# RT1-CE16, RT1 class I, locus CE16 in Rattus norvegicus

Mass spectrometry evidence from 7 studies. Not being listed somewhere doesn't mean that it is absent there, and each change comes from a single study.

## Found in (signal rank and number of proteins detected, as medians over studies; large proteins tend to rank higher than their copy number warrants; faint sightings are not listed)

NR8383 cells: no. 870 of 6000 (1 study)
INS-1E cells: no. 1400 of 10000 (1 study)
glomerulus: no. 1400 of 6200 (1 study)
left ventricle: no. 1400 of 5400 (1 study)
right ventricle: no. 1500 of 5300 (1 study)
right atrium: no. 1600 of 5700 (1 study)
left atrium: no. 1700 of 5600 (1 study)
cultured neuronal cells: no. 2100 of 6300 (1 study)
kidney tubules: no. 2600 of 5900 (1 study)
bone marrow mesenchymal stromal cells: no. 3100 of 7300 (1 study)

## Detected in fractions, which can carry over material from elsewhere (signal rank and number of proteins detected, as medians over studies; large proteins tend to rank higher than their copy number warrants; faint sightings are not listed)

INS-1E cells, membranes: no. 740 of 9300 (1 study)
INS-1E cells, nucleus: no. 1500 of 9300 (1 study)

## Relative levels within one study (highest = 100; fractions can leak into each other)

fractions of INS-1E cells: membranes 100, nucleus 59, whole 45, cytoplasm 2

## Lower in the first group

rat INS-1E insulinoma cells | thapsigargin 200 nM (4 h) vs untreated | 2-fold (n=2)
rat INS-1E insulinoma cells | thapsigargin 200 nM (16 h) vs untreated | 2.7-fold (n=2)
rat INS-1E insulinoma cells | thapsigargin 200 nM (24 h) vs untreated | 2.5-fold (n=2)

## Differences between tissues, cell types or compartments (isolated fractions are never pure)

Rattus norvegicus INS-1E cells | cytoplasm vs total lysate | 34-fold lower (n=3)
Rattus norvegicus INS-1E cells | membrane fraction vs total lysate | 1.7-fold higher (n=3)
Rattus norvegicus | tubules vs glomeruli, after ex vivo perifusion | 3.1-fold lower (n=3)